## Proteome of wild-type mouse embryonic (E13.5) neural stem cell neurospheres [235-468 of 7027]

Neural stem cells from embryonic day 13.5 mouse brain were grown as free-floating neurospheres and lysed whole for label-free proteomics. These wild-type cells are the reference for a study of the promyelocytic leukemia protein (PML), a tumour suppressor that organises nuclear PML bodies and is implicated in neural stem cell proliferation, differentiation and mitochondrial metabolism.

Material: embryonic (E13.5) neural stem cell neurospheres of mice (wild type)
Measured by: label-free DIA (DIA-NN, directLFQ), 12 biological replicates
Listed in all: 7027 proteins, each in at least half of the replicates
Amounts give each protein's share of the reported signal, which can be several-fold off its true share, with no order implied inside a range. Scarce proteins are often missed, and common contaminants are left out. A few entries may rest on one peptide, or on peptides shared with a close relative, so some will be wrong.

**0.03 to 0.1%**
gene	accession	protein_name
Aacs	Q9D2R0	Acetoacetyl-CoA synthetase
Acaa1a	Q921H8	3-ketoacyl-CoA thiolase A, peroxisomal
Acaa2	Q8BWT1	3-ketoacyl-CoA thiolase, mitochondrial
Acaca	Q5SWU9	Acetyl-CoA carboxylase 1
Acadm	P45952	Medium-chain specific acyl-CoA dehydrogenase, mitochondrial
Acadvl	P50544	Very long-chain specific acyl-CoA dehydrogenase, mitochondrial
Acat2	Q8CAY6	Acetyl-CoA acetyltransferase, cytosolic
Aco1	P28271	Cytoplasmic aconitate hydratase
Acox1	Q9R0H0	Peroxisomal acyl-coenzyme A oxidase 1
Acsbg1	Q99PU5	Long-chain-fatty-acid--CoA ligase ACSBG1
Actn4	P57780	Alpha-actinin-4
Actr2	P61161	Actin-related protein 2
Adh5	P28474	Alcohol dehydrogenase class-3
Ahcy	P50247	Adenosylhomocysteinase
Ahcyl2/Ahcyl1	Q68FL4	Putative adenosylhomocysteinase 3
Aifm1	Q9Z0X1	Apoptosis-inducing factor 1, mitochondrial
Akr1b1	P45376	Aldo-keto reductase family 1 member B1
Aldh18a1	Q9Z110	Delta-1-pyrroline-5-carboxylate synthase
Aldh6a1	Q9EQ20	Methylmalonate-semialdehyde/malonate-semialdehyde dehydrogenase [acylating], mitochondrial
Ank2	Q8C8R3	Ankyrin-2
Anp32a	O35381	Acidic leucine-rich nuclear phosphoprotein 32 family member A
Anp32e	P97822	Acidic leucine-rich nuclear phosphoprotein 32 family member E
Anxa6	P14824	Annexin A6
Ap2b1	Q9DBG3	AP-2 complex subunit beta
Arl3	Q9WUL7	ADP-ribosylation factor-like protein 3
Asrgl1	Q8C0M9	Isoaspartyl peptidase/L-asparaginase
Atp1a3/Atp1a2/Atp1a1/…	Q6PIC6	Sodium/potassium-transporting ATPase subunit alpha-3
Atp5f1c	Q91VR2	ATP synthase F(1) complex subunit gamma, mitochondrial
Atp5mf	P56135	ATP synthase F(0) complex subunit f, mitochondrial
Atp5pb	Q9CQQ7	ATP synthase peripheral stalk subunit b, mitochondrial
Atp5pd	Q9DCX2	ATP synthase peripheral stalk subunit d, mitochondrial
Atp6v1a	P50516	V-type proton ATPase catalytic subunit A
Blmh	Q8R016	Bleomycin hydrolase
Bzw1	Q9CQC6	eIF5-mimic protein 2
Cacybp	Q9CXW3	Calcyclin-binding protein
Cap1	P40124	Adenylyl cyclase-associated protein 1
Capzb	P47757	F-actin-capping protein subunit beta
Cbr1	P48758	Carbonyl reductase [NADPH] 1
Ckap5	A2AGT5	Cytoskeleton-associated protein 5
Cnp	P16330	2',3'-cyclic-nucleotide 3'-phosphodiesterase
Copa	Q8CIE6	Coatomer subunit alpha
Copb1	Q9JIF7	Coatomer subunit beta
Copb2	O55029	Coatomer subunit beta'
Coro1c	Q9WUM4	Coronin-1C
Cotl1	Q9CQI6	Coactosin-like protein
Cox4i1	P19783	Cytochrome c oxidase subunit 4 isoform 1, mitochondrial
Cse1l	Q9ERK4	Exportin-2
Cspg4	Q8VHY0	Chondroitin sulfate proteoglycan 4
Ctnna1	P26231	Catenin alpha-1
Cyb5r3	Q9DCN2	NADH-cytochrome b5 reductase 3
Cyc1	Q9D0M3	Cytochrome c1, heme protein, mitochondrial
Dbi	P31786	Acyl-CoA-binding protein
Dctn1	O08788	Dynactin subunit 1
Ddb1	Q3U1J4	DNA damage-binding protein 1
Ddost	O54734	Dolichyl-diphosphooligosaccharide--protein glycosyltransferase 48 kDa subunit
Ddx17	Q501J6	Probable ATP-dependent RNA helicase DDX17
Ddx21	Q9JIK5	Nucleolar RNA helicase 2
Ddx3y/Ddx3x	Q62095	ATP-dependent RNA helicase DDX3Y
Dhx15	O35286	ATP-dependent RNA helicase DHX15
Dld	O08749	Dihydrolipoyl dehydrogenase, mitochondrial
Dlst	Q9D2G2	Dihydrolipoyllysine-residue succinyltransferase component of 2-oxoglutarate dehydrogenase complex, mitochondrial
Dnaja2	Q9QYJ0	DnaJ homolog subfamily A member 2
Eef1b	O70251	Elongation factor 1-beta
Eef1d	P57776	Elongation factor 1-delta
Eftud2	O08810	116 kDa U5 small nuclear ribonucleoprotein component
Eif3b	Q8JZQ9	Eukaryotic translation initiation factor 3 subunit B
Eif3c	Q8R1B4	Eukaryotic translation initiation factor 3 subunit C
Eif3l	Q8QZY1	Eukaryotic translation initiation factor 3 subunit L
Eif4a2/Eif4a1	P10630	Eukaryotic initiation factor 4A-II
Eif5a	P63242	Eukaryotic translation initiation factor 5A-1
Elavl1	P70372	ELAV-like protein 1
Etfdh	Q921G7	Electron transfer flavoprotein-ubiquinone oxidoreductase, mitochondrial
Ezr/Msn/Rdx	P26040	Ezrin
Fkbp3	Q62446	Peptidyl-prolyl cis-trans isomerase FKBP3
Flna	Q8BTM8	Filamin-A
Flnb	Q80X90	Filamin-B
Fscn1	Q61553	Fascin
Fus	P56959	RNA-binding protein FUS
Gars1	Q9CZD3	Glycine--tRNA ligase
Gart	Q64737	Trifunctional purine biosynthetic protein adenosine-3
Glod4	Q9CPV4	Glyoxalase domain-containing protein 4
Gnai2	P08752	Guanine nucleotide-binding protein G(i) subunit alpha-2
Got1	P05201	Aspartate aminotransferase, cytoplasmic
Gpt2	Q8BGT5	Alanine aminotransferase 2
Gtf2i	Q9ESZ8	General transcription factor II-I
H2az1/H2az2	P0C0S6	Histone H2A.Z
Hdlbp	Q8VDJ3	Vigilin
Hip1	Q8VD75	Huntingtin-interacting protein 1
Hk1	P17710	Hexokinase-1
Hnrnpa0	Q9CX86	Heterogeneous nuclear ribonucleoprotein A0
Hnrnpd	Q60668	Heterogeneous nuclear ribonucleoprotein D0
Hnrnpf	Q9Z2X1	Heterogeneous nuclear ribonucleoprotein F
Hnrnph1/Hnrnph2	O35737	Heterogeneous nuclear ribonucleoprotein H
Hnrnpr	Q8VHM5	Heterogeneous nuclear ribonucleoprotein Q
Hp1bp3	Q3TEA8	Heterochromatin protein 1-binding protein 3
Hsdl2	Q2TPA8	Hydroxysteroid dehydrogenase-like protein 2
Hsph1	Q61699	Heat shock protein 105 kDa
Iars1	Q8BU30	Isoleucine--tRNA ligase, cytoplasmic
Ide	Q9JHR7	Insulin-degrading enzyme
Idh3a	Q9D6R2	Isocitrate dehydrogenase [NAD] subunit alpha, mitochondrial
Idh3b	Q91VA7	Isocitrate dehydrogenase [NAD] subunit, mitochondrial
Ilf3	Q9Z1X4	Interleukin enhancer-binding factor 3
Impdh2	P24547	Inosine-5'-monophosphate dehydrogenase 2
Itgb1	P09055	Integrin beta-1
Kars1	Q99MN1	Lysine--tRNA ligase
Khdrbs1	Q60749	KH domain-containing, RNA-binding, signal transduction-associated protein 1
Kif5b	Q61768	Kinesin-1 heavy chain
Ktn1	Q61595	Kinectin
Lap3	Q9CPY7	Cytosol aminopeptidase
Lars1	Q8BMJ2	Leucine--tRNA ligase, cytoplasmic
Lgals1	P16045	Galectin-1
Lonp1	Q8CGK3	Lon protease homolog, mitochondrial
Lrp1	Q91ZX7	Prolow-density lipoprotein receptor-related protein 1
Lrrc59	Q922Q8	Leucine-rich repeat-containing protein 59
Lta4h	P24527	Leukotriene A-4 hydrolase
Lxn	P70202	Latexin
Macf1	Q9QXZ0	Microtubule-actin cross-linking factor 1, isoforms 1/2/3/4
Maoa	Q64133	Amine oxidase [flavin-containing] A
Map1b	P14873	Microtubule-associated protein 1B
Map2	P20357	Microtubule-associated protein 2
Marcks	P26645	Myristoylated alanine-rich C-kinase substrate
Mars1	Q68FL6	Methionine--tRNA ligase, cytoplasmic
Mcm5	P49718	DNA replication licensing factor MCM5
Mcm6	P97311	DNA replication licensing factor MCM6
Mcm7	Q61881	DNA replication licensing factor MCM7
Mybbp1a	Q7TPV4	Myb-binding protein 1A
Myo5a	Q99104	Unconventional myosin-Va
Nars1	Q8BP47	Asparagine--tRNA ligase, cytoplasmic
Ncam1	P13595	Neural cell adhesion molecule 1
Ndufs1	Q91VD9	NADH-ubiquinone oxidoreductase 75 kDa subunit, mitochondrial
Ndufv1	Q91YT0	NADH dehydrogenase [ubiquinone] flavoprotein 1, mitochondrial
Nes	Q6P5H2	Nestin
Oat	P29758	Ornithine aminotransferase, mitochondrial
Oxct1	Q9D0K2	Succinyl-CoA:3-ketoacid coenzyme A transferase 1, mitochondrial
Pa2g4	P50580	Proliferation-associated protein 2G4
Paics	Q9DCL9	Bifunctional phosphoribosylaminoimidazole carboxylase/phosphoribosylaminoimidazole succinocarboxamide synthetase
Park7	Q99LX0	Parkinson disease protein 7 homolog
Parp1	P11103	Poly [ADP-ribose] polymerase 1
Pc	Q05920	Pyruvate carboxylase, mitochondrial
Pcbp2	Q61990	Poly(rC)-binding protein 2
Pcbp3/Pcbp2	P57722	Poly(rC)-binding protein 3
Pcna	P17918	Proliferating cell nuclear antigen
Pdha1	P35486	Pyruvate dehydrogenase E1 component subunit alpha, somatic form, mitochondrial
Pdhb	Q9D051	Pyruvate dehydrogenase E1 component subunit beta, mitochondrial
Pgk2/Pgk1	P09041	Phosphoglycerate kinase 2
Pgm1	Q9D0F9	Phosphoglucomutase-1
Phb1	P67778	Prohibitin 1
Phb2	O35129	Prohibitin-2
Phyhipl	Q8BGT8	Phytanoyl-CoA hydroxylase-interacting protein-like
Ppa1	Q9D819	Inorganic pyrophosphatase
Ppp2r1a	Q76MZ3	Serine/threonine-protein phosphatase 2A 65 kDa regulatory subunit A alpha isoform
Prdx3	P20108	Thioredoxin-dependent peroxide reductase, mitochondrial
Prdx5	P99029	Peroxiredoxin-5, mitochondrial
Prep	Q9QUR6	Prolyl endopeptidase
Prkcsh	O08795	Glucosidase 2 subunit beta
Prpf8	Q99PV0	Pre-mRNA-processing-splicing factor 8
Psip1	Q99JF8	PC4 and SFRS1-interacting protein
Psmb1	O09061	Proteasome subunit beta type-1
Psmc1	P62192	26S proteasome regulatory subunit 4
Psmc2	P46471	26S proteasome regulatory subunit 7
Psmc4	P54775	26S proteasome regulatory subunit 6B
Psmc5	P62196	26S proteasome regulatory subunit 8
Psmc6	P62334	26S proteasome regulatory subunit 10B
Psmd1	Q3TXS7	26S proteasome non-ATPase regulatory subunit 1
Psmd12	Q9D8W5	26S proteasome non-ATPase regulatory subunit 12
Psmd6	Q99JI4	26S proteasome non-ATPase regulatory subunit 6
Ptbp1	P17225	Polypyrimidine tract-binding protein 1
Puf60	Q3UEB3	Poly(U)-binding-splicing factor PUF60
Pygb	Q8CI94	Glycogen phosphorylase, brain form
Rab11b/Rab11a	P46638	Ras-related protein Rab-11B
Rars1	Q9D0I9	Arginine--tRNA ligase, cytoplasmic
Rdx	P26043	Radixin
Rhoa	Q9QUI0	Transforming protein RhoA
Rpl11	Q9CXW4	Large ribosomal subunit protein uL5
Rpl13a	P19253	Large ribosomal subunit protein uL13
Rpl14	Q9CR57	Large ribosomal subunit protein eL14
Rpl19	P84099	Large ribosomal subunit protein eL19
Rpl21	O09167	Large ribosomal subunit protein eL21
Rpl26	P61255	Large ribosomal subunit protein uL24
Rpl27	P61358	Large ribosomal subunit protein eL27
Rpl27a	P14115	Large ribosomal subunit protein uL15
Rpl30	P62889	Large ribosomal subunit protein eL30
Rpl35a	O55142	Large ribosomal subunit protein eL33
Rpn2	Q9DBG6	Dolichyl-diphosphooligosaccharide--protein glycosyltransferase subunit 2
Rps10	P63325	Small ribosomal subunit protein eS10
Rps11	P62281	Small ribosomal subunit protein uS17
Rps16	P14131	Small ribosomal subunit protein uS9
Rps18	P62270	Small ribosomal subunit protein uS13
Rps21	Q9CQR2	Small ribosomal subunit protein eS21
Rps25	P62852	Small ribosomal subunit protein eS25
Rps5	P97461	Small ribosomal subunit protein uS7
Rrbp1	Q99PL5	Ribosome-binding protein 1
Rtn4	Q99P72	Reticulon-4
Sars1	P26638	Serine--tRNA ligase, cytoplasmic
Serbp1	Q9CY58	SERPINE1 mRNA-binding protein 1
Serpine2	Q07235	Glia-derived nexin
Sf3b1	Q99NB9	Splicing factor 3B subunit 1
Sf3b2	Q3UJB0	Splicing factor 3B subunit 2
Slc4a4	O88343	Electrogenic sodium bicarbonate cotransporter 1
Slc6a11	P31650	Sodium- and chloride-dependent GABA transporter 3
Smc2	Q8CG48	Structural maintenance of chromosomes protein 2
Smc3	Q9CW03	Structural maintenance of chromosomes protein 3
Snrnp200	Q6P4T2	U5 small nuclear ribonucleoprotein 200 kDa helicase
Srm	Q64674	Spermidine synthase
Srrm2	Q8BTI8	Serine/arginine repetitive matrix protein 2
Srsf3	P84104	Serine/arginine-rich splicing factor 3
Srsf7	Q8BL97	Serine/arginine-rich splicing factor 7
Ssb	P32067	Lupus La protein homolog
St13	Q99L47	Hsc70-interacting protein
Sucla2	Q9Z2I9	Succinate--CoA ligase [ADP-forming] subunit beta, mitochondrial
Supt16h	Q920B9	FACT complex subunit SPT16
Taldo1	Q93092	Transaldolase
Thrap3	Q569Z6	Thyroid hormone receptor-associated protein 3
Tln1	P26039	Talin-1
Tmpo	Q61033	Lamina-associated polypeptide 2, isoforms alpha/zeta
Top1	Q04750	DNA topoisomerase 1
Top2b	Q64511	DNA topoisomerase 2-beta
Trap1	Q9CQN1	Heat shock protein 75 kDa, mitochondrial
Tufm	Q8BFR5	Elongation factor Tu, mitochondrial
Txnl1	Q8CDN6	Thioredoxin-like protein 1
Uggt1	Q6P5E4	UDP-glucose:glycoprotein glucosyltransferase 1
Uqcrc1	Q9CZ13	Cytochrome b-c1 complex subunit 1, mitochondrial
Usp5	P56399	Ubiquitin carboxyl-terminal hydrolase 5
Vapa	Q9WV55	Vesicle-associated membrane protein-associated protein A
Vars1	Q9Z1Q9	Valine--tRNA ligase
Vdac3	Q60931	Non-selective voltage-gated ion channel VDAC3
Vps35	Q9EQH3	Vacuolar protein sorting-associated protein 35
Wars1	P32921	Tryptophan--tRNA ligase, cytoplasmic
Wdr1	O88342	WD repeat-containing protein 1
Xpo1	Q6P5F9	Exportin-1
Yars1	Q91WQ3	Tyrosine--tRNA ligase, cytoplasmic
Ywhag	P61982	14-3-3 protein gamma
Ywhah	P68510	14-3-3 protein eta
Ywhaq	P68254	14-3-3 protein theta